== At1g80890 GAG1At protein, Arabidopsis thaliana ==

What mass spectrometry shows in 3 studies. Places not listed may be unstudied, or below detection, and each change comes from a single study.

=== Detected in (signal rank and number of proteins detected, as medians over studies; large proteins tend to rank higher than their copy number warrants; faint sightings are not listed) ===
- cell suspension culture — #2900 of 4800 (1 study)

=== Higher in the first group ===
- ciaf1-1 mutant vs wild type Col-0, in leaves of mature rosette of Arabidopsis thaliana: 1.3× (n=2)

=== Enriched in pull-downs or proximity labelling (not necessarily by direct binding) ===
- mRACE pull-down of MTF-labelled mitochondria vs wild-type negative control, seedlings, in mRACE affinity purifications from seedlings of Arabidopsis thaliana: 4.2× (n=4)